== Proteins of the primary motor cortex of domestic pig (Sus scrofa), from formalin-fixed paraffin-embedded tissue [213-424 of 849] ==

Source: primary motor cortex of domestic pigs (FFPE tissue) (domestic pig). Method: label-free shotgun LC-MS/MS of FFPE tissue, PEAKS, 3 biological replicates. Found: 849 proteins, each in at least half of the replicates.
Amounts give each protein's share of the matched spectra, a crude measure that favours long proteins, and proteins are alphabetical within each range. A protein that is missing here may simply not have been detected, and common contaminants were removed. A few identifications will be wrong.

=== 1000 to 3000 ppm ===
{"gene": "ACOT7", "description": "Acyl-CoA thioesterase 7"}
{"gene": "ADD2", "description": "Adducin 2"}
{"gene": "AGT", "description": "Angiotensinogen"}
{"gene": "ATP5F1D", "description": "ATP synthase F1 subunit delta"}
{"gene": "ATP5MF", "description": "ATP synthase F(0) complex subunit f, mitochondrial"}
{"gene": "ATP6V0D1", "description": "V-type proton ATPase subunit"}
{"gene": "CD47", "description": "Leukocyte surface antigen CD47"}
{"gene": "CFL1", "description": "Cofilin-1"}
{"gene": "COX5A", "description": "Cytochrome c oxidase subunit 5A, mitochondrial"}
{"gene": "CPE", "description": "Carboxypeptidase E"}
{"gene": "CRYAB", "description": "Alpha-crystallin B chain"}
{"gene": "CS", "description": "Citrate synthase, mitochondrial"}
{"gene": "GDA", "description": "Guanine deaminase"}
{"gene": "GLUL", "description": "Glutamine synthetase"}
{"gene": "HDHD2", "description": "Haloacid dehalogenase-like hydrolase domain-containing protein 2"}
{"gene": "HPCAL1", "description": "Hippocalcin-like protein 1"}
{"gene": "LDHA", "description": "L-lactate dehydrogenase A chain"}
{"gene": "LETM1", "description": "Mitochondrial proton/calcium exchanger protein"}
{"gene": "LSAMP", "description": "Limbic system associated membrane protein"}
{"gene": "MYL12A", "description": "Myosin light chain 12A"}
{"gene": "MYL6", "description": "Myosin light polypeptide 6"}
{"gene": "NAPB", "description": "NSF attachment protein beta"}
{"gene": "NDUFS1", "description": "NADH-ubiquinone oxidoreductase 75 kDa subunit, mitochondrial"}
{"gene": "NEFH", "description": "Neurofilament heavy chain"}
{"gene": "NEFM", "description": "Neurofilament medium polypeptide"}
{"gene": "NPTX1", "description": "Neuronal pentraxin 1"}
{"gene": "OGDH", "description": "2-oxoglutarate dehydrogenase complex component E1"}
{"gene": "PEA15", "description": "Astrocytic phosphoprotein PEA-15"}
{"gene": "PFKM", "description": "ATP-dependent 6-phosphofructokinase, muscle type"}
{"gene": "PHGDH", "description": "D-3-phosphoglycerate dehydrogenase"}
{"gene": "PPP1R7", "description": "Protein phosphatase 1 regulatory subunit 7"}
{"gene": "PRDX3", "description": "Peroxiredoxin 3"}
{"gene": "PRDX5", "description": "Peroxiredoxin-5"}
{"gene": "PRKAR2A", "description": "Protein kinase cAMP-dependent type II regulatory subunit alpha"}
{"gene": "RAB7A", "description": "RAB7A, member RAS onco family"}
{"gene": "RAP1GDS1", "description": "Rap1 GTPase-GDP dissociation stimulator 1"}
{"gene": "RPS20", "description": "Small ribosomal subunit protein uS10"}
{"gene": "RPS3", "description": "Small ribosomal subunit protein uS3"}
{"gene": "RPS4X", "description": "40S ribosomal protein S4"}
{"gene": "RPSA", "description": "Small ribosomal subunit protein uS2"}
{"gene": "SIRPA", "description": "Signal regulatory protein alpha"}
{"gene": "SLC25A4", "description": "ADP/ATP translocase"}
{"gene": "SNCA", "description": "Alpha-synuclein"}
{"gene": "SV2A", "description": "Synaptic vesicle glycoprotein 2A"}
{"gene": "SYP", "description": "Synaptophysin"}
{"gene": "TPPP", "description": "Tubulin polymerization promoting protein"}
{"gene": "TPT1", "description": "Translationally-controlled tumor protein"}
{"gene": "TUBA4A", "description": "Tubulin alpha chain"}
{"gene": "TUBB3", "description": "Tubulin beta chain"}
{"gene": "UBA1", "description": "Ubiquitin-like modifier-activating enzyme 1"}
{"gene": "UCHL1", "description": "Ubiquitin carboxyl-terminal hydrolase isozyme L1"}
{"gene": "UQCRB", "description": "Cytochrome b-c1 complex subunit 7"}

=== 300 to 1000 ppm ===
{"symbol": "A0A8W4FBJ5", "name": "EF-hand domain-containing protein"}
{"symbol": "A0A8W4FC15", "name": "Ig-like domain-containing protein"}
{"symbol": "A1BG", "name": "Alpha-1-B glycoprotein"}
{"symbol": "A2M", "name": "Alpha-2-macroglobulin"}
{"symbol": "ABAT", "name": "4-aminobutyrate aminotransferase, mitochondrial"}
{"symbol": "ACTN2", "name": "Actinin alpha 2"}
{"symbol": "ACTR2", "name": "Actin-related protein 2"}
{"symbol": "AHCYL1", "name": "Adenosylhomocysteinase like 1"}
{"symbol": "AIFM1", "name": "Apoptosis inducing factor mitochondria associated 1"}
{"symbol": "ALDH9A1", "name": "4-trimethylaminobutyraldehyde dehydrogenase"}
{"symbol": "AMPH", "name": "Amphiphysin"}
{"symbol": "ANXA2", "name": "Annexin A2"}
{"symbol": "AP1B1", "name": "AP complex subunit beta"}
{"symbol": "AP2A2", "name": "Adaptor related protein complex 2 subunit alpha 2"}
{"symbol": "APMAP", "name": "Adipocyte plasma membrane-associated protein"}
{"symbol": "APOA1", "name": "Apolipoprotein A-I"}
{"symbol": "ARPC5L", "name": "Actin-related protein 2/3 complex subunit 5"}
{"symbol": "ATP1B2", "name": "Sodium/potassium-transporting ATPase subunit beta"}
{"symbol": "ATP5PB", "name": "ATP synthase subunit b"}
{"symbol": "ATP5PD", "name": "ATP synthase subunit d, mitochondrial"}
{"symbol": "ATP6V1D", "name": "V-type proton ATPase subunit D"}
{"symbol": "ATP6V1F", "name": "V-type proton ATPase subunit F"}
{"symbol": "ATP6V1H", "name": "V-type proton ATPase subunit H"}
{"symbol": "BIN1", "name": "Bridging integrator 1"}
{"symbol": "BRK1", "name": "BRICK1 subunit of SCAR/WAVE actin nucleating complex"}
{"symbol": "CA2", "name": "Carbonic anhydrase"}
{"symbol": "CADM4", "name": "Cell adhesion molecule 4"}
{"symbol": "CADPS", "name": "Calcium dependent secretion activator"}
{"symbol": "CAPNS1", "name": "Calpain small subunit 1"}
{"symbol": "CCT2", "name": "T-complex protein 1 subunit beta"}
{"symbol": "CCT4", "name": "T-complex protein 1 subunit delta"}
{"symbol": "CCT8", "name": "T-complex protein 1 subunit theta"}
{"symbol": "CDC37", "name": "Hsp90 co-chaperone Cdc37"}
{"symbol": "CEND1", "name": "Cell cycle exit and neuronal differentiation protein 1"}
{"symbol": "CLU", "name": "Clusterin"}
{"symbol": "CNRIP1", "name": "CB1 cannabinoid receptor-interacting protein 1"}
{"symbol": "CNTN2", "name": "Contactin 2"}
{"symbol": "CPNE6", "name": "Copine 6"}
{"symbol": "DCLK1", "name": "Doublecortin like kinase 1"}
{"symbol": "DDT", "name": "D-dopachrome decarboxylase"}
{"symbol": "DHDH", "name": "Trans-1,2-dihydrobenzene-1,2-diol dehydrogenase"}
{"symbol": "EEF1A1", "name": "Eukaryotic translation elongation factor 1 alpha 1"}
{"symbol": "EEF1G", "name": "Elongation factor 1-gamma"}
{"symbol": "EFHD2", "name": "EF-hand domain family member D2"}
{"symbol": "ELOB", "name": "Elongin B"}
{"symbol": "ENPP6", "name": "Glycerophosphocholine cholinephosphodiesterase ENPP6"}
{"symbol": "EPS15L1", "name": "Epidermal growth factor receptor pathway substrate 15 like 1"}
{"symbol": "ETFA", "name": "Electron transfer flavoprotein subunit alpha"}
{"symbol": "F1S3W0", "name": "Ubiquinol-cytochrome C reductase hinge domain-containing protein"}
{"symbol": "F1SNX3", "name": "Catenin alpha-2"}
{"symbol": "F1STC5", "name": "Ig-like domain-containing protein"}
{"symbol": "FASN", "name": "Fatty acid synthase"}
{"symbol": "FKBP1A", "name": "peptidylprolyl isomerase"}
{"symbol": "FTL", "name": "Ferritin light chain"}
{"symbol": "GARS1", "name": "Glycine--tRNA ligase"}
{"symbol": "GLO1", "name": "Lactoylglutathione lyase"}
{"symbol": "GNAS", "name": "Guanine nucleotide-binding protein G(s) subunit alpha"}
{"symbol": "GNG3", "name": "Guanine nucleotide-binding protein subunit gamma"}
{"symbol": "GPR158", "name": "G protein-coupled receptor 158"}
{"symbol": "GRIN1", "name": "Glutamate receptor"}
{"symbol": "GSN", "name": "Gelsolin"}
{"symbol": "H2AZ2", "name": "Histone H2A"}
{"symbol": "H3-3A", "name": "Histone H3.3"}
{"symbol": "HNRNPA2B1", "name": "Heterogeneous nuclear ribonucleoproteins A2/B1"}
{"symbol": "HNRNPK", "name": "Heterogeneous nuclear ribonucleoprotein K"}
{"symbol": "HPCA", "name": "Neuron-specific calcium-binding protein hippocalcin"}
{"symbol": "HPCAL4", "name": "Hippocalcin like 4"}
{"symbol": "HSD17B10", "name": "Hydroxysteroid 17-beta dehydrogenase 10"}
{"symbol": "HSD17B4", "name": "Hydroxysteroid 17-beta dehydrogenase 4"}
{"symbol": "HSPA9", "name": "Stress-70 protein, mitochondrial"}
{"symbol": "IDH2", "name": "Isocitrate dehydrogenase [NADP], mitochondrial"}
{"symbol": "IRGQ", "name": "Immunity related GTPase Q"}
{"symbol": "L1CAM", "name": "L1 cell adhesion molecule"}
{"symbol": "LAMB2", "name": "Laminin subunit beta-2"}
{"symbol": "LAMC1", "name": "Laminin subunit gamma 1"}
{"symbol": "LGI1", "name": "Leucine-rich glioma-inactivated protein 1"}
{"symbol": "LIN7A", "name": "Protein lin-7 homolog"}
{"symbol": "LMNA", "name": "Prelamin-A/C"}
{"symbol": "LOC100522130", "name": "Fumarylacetoacetase-like C-terminal domain-containing protein"}
{"symbol": "LOC110261043", "name": "Ig-like domain-containing protein"}
{"symbol": "MAOB", "name": "Amine oxidase"}
{"symbol": "MAP2K1", "name": "Dual specificity mitogen-activated protein kinase kinase 1"}
{"symbol": "MAP6", "name": "Microtubule associated protein 6"}
{"symbol": "MAPK1", "name": "Mitogen-activated protein kinase"}
{"symbol": "MARCKS", "name": "Myristoylated alanine rich protein kinase C substrate"}
{"symbol": "MSN/RDX", "name": "Moesin"}
{"symbol": "NAPA", "name": "NSF attachment protein alpha"}
{"symbol": "NCALD", "name": "Neurocalcin delta"}
{"symbol": "NCL", "name": "Nucleolin"}
{"symbol": "NDUFA6", "name": "NADH dehydrogenase [ubiquinone] 1 alpha subcomplex subunit 6"}
{"symbol": "NDUFS3", "name": "NADH dehydrogenase [ubiquinone] iron-sulfur protein 3, mitochondrial"}
{"symbol": "NDUFV1", "name": "NADH dehydrogenase [ubiquinone] flavoprotein 1, mitochondrial"}
{"symbol": "NDUFV2", "name": "NADH dehydrogenase [ubiquinone] flavoprotein 2, mitochondrial"}
{"symbol": "NDUFV3", "name": "NADH dehydrogenase [ubiquinone] flavoprotein 3, mitochondrial"}
{"symbol": "NEGR1", "name": "Neuronal growth regulator 1"}
{"symbol": "NHERF1", "name": "Na(+)/H(+) exchange regulatory cofactor NHE-RF"}
{"symbol": "NME1", "name": "Nucleoside diphosphate kinase"}
{"symbol": "NUDC", "name": "Nuclear migration protein nudC"}
{"symbol": "OMG", "name": "Oligodendrocyte-myelin glycoprotein"}
{"symbol": "OXR1", "name": "Oxidation resistance protein 1"}
{"symbol": "PCSK1N", "name": "Proprotein convertase subtilisin/kexin type 1 inhibitor"}
{"symbol": "PDHA1", "name": "Pyruvate dehydrogenase E1 component subunit alpha, somatic form, mitochondrial"}
{"symbol": "PDHB", "name": "Pyruvate dehydrogenase E1 component subunit beta"}
{"symbol": "PDXP", "name": "Pyridoxal phosphatase"}
{"symbol": "PFN1", "name": "Profilin"}
{"symbol": "PGAM1", "name": "Phosphoglycerate mutase"}
{"symbol": "PGD", "name": "6-phosphogluconate dehydrogenase, decarboxylating"}
{"symbol": "PGRMC2", "name": "Progesterone receptor membrane component 2"}
{"symbol": "PITPNB", "name": "Phosphatidylinositol transfer protein beta"}
{"symbol": "PLD3", "name": "5'-3' exonuclease PLD3"}
{"symbol": "PLXNA4", "name": "Plexin A4"}
{"symbol": "PPP2R1A", "name": "Serine/threonine-protein phosphatase 2A 65 kDa regulatory subunit A alpha isoform"}
{"symbol": "PPP3CB", "name": "Serine/threonine-protein phosphatase"}
{"symbol": "PPP3R1", "name": "Protein phosphatase 3 regulatory subunit B, alpha"}
{"symbol": "PRKACB", "name": "cAMP-dependent protein kinase catalytic subunit beta"}
{"symbol": "PRRT2", "name": "Proline rich transmembrane protein 2"}
{"symbol": "PSMA4", "name": "Proteasome subunit alpha type"}
{"symbol": "PSMA6", "name": "Proteasome subunit alpha type"}
{"symbol": "PTGDS", "name": "Prostaglandin-H2 D-isomerase"}
{"symbol": "QDPR", "name": "Dihydropteridine reductase"}
{"symbol": "RAB10", "name": "RAB10, member RAS onco family"}
{"symbol": "RAB18", "name": "Ras-related protein Rab-18"}
{"symbol": "RAB1A", "name": "Ras-related protein Rab-1A"}
{"symbol": "RAB21", "name": "Ras-related protein Rab-21"}
{"symbol": "RAB3C", "name": "Ras-related protein Rab-3"}
{"symbol": "RAB4B", "name": "Ras-related protein Rab-4"}
{"symbol": "RAP2A", "name": "Ras-related protein Rap-2a"}
{"symbol": "RPL12", "name": "Large ribosomal subunit protein uL11"}
{"symbol": "RPL38", "name": "Large ribosomal subunit protein eL38"}
{"symbol": "RPS16", "name": "Small ribosomal subunit protein uS9"}
{"symbol": "RPS18", "name": "Small ribosomal subunit protein uS13"}
{"symbol": "RPS25", "name": "40S ribosomal protein S25"}
{"symbol": "RPS9", "name": "Small ribosomal subunit protein uS4"}
{"symbol": "RTN1", "name": "Reticulon"}
{"symbol": "S100A1", "name": "Protein S100-A1"}
{"symbol": "S100A16", "name": "Protein S100"}
{"symbol": "SAMM50", "name": "SAMM50 sorting and assembly machinery component"}
{"symbol": "SELENBP1", "name": "Methanethiol oxidase"}
{"symbol": "SEPTIN11", "name": "Septin"}
{"symbol": "SH3GL2", "name": "SH3 domain containing GRB2 like 2, endophilin A1"}
{"symbol": "SH3GLB2", "name": "Endophilin-B2 isoform X11"}
{"symbol": "SLC25A5", "name": "ADP/ATP translocase"}
{"symbol": "SLC2A1", "name": "Solute carrier family 2, facilitated glucose transporter member 1"}
{"symbol": "SLC4A10", "name": "Anion exchange protein"}
{"symbol": "SLC8A2", "name": "Sodium/calcium exchanger 2"}
{"symbol": "SNAP91", "name": "Synaptosome associated protein 91"}
{"symbol": "STIP1", "name": "Stress induced phosphoprotein 1"}
{"symbol": "STUM", "name": "Stum, mechanosensory transduction mediator homolog"}
{"symbol": "SYN2", "name": "Synapsin II"}
{"symbol": "SYNGR3", "name": "Synaptogyrin"}
{"symbol": "TAGLN3", "name": "Transgelin-3"}
{"symbol": "TBCD", "name": "Tubulin-specific chaperone D"}
{"symbol": "TCP1", "name": "T-complex protein 1 subunit alpha"}
{"symbol": "THEM6", "name": "Protein THEM6"}
{"symbol": "TKFC", "name": "Triokinase/FMN cyclase"}
{"symbol": "TLN2", "name": "Talin 2"}
{"symbol": "TMOD2", "name": "Tropomodulin 2"}
{"symbol": "TPM3/TPM1/TPM4", "name": "Tropomyosin alpha-3 chain"}
{"symbol": "UBE2NL", "name": "UBC core domain-containing protein"}
{"symbol": "VAT1L", "name": "Synaptic vesicle membrane protein VAT-1 homolog-like"}